Ttc37 (Tetratricopeptide repeat domain 37) in Rattus norvegicus

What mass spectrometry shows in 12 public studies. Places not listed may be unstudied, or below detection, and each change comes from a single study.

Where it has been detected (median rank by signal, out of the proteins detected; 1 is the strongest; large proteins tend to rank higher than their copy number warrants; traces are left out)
* neurointermediate lobe of pituitary [#460 of 7400 (2 studies, 300 to 630)]
* spermatids [#970 of 4200 (1 study)]
* spermatocytes [#1000 of 4300 (1 study)]
* heart primordium [#1500 of 7200 (1 study)]
* Sertoli cells [#1300 of 4400 (1 study)]
* primitive heart tube [#1700 of 7100 (1 study)]
* cardiomyocytes [#1500 of 5500 (1 study)]
* thymus [#1400 of 3800 (1 study)]
* right atrium [#2000 of 5700 (1 study)]
* left atrium [#2000 of 5600 (1 study)]
* right ventricle [#2000 of 5300 (1 study)]
* heart left ventricle [#1700 of 3300 (2 studies, 1600 to 1700)]
* left ventricle [#2200 of 5400 (1 study)]
* PC12 cells [#2100 of 3600 (1 study)]
* oligodendrocyte precursor cells [#2300 of 3400 (1 study)]

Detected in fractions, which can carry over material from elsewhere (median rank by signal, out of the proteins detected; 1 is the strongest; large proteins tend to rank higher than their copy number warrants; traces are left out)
* L6 myoblasts, membranes [#1300 of 6200 (1 study)]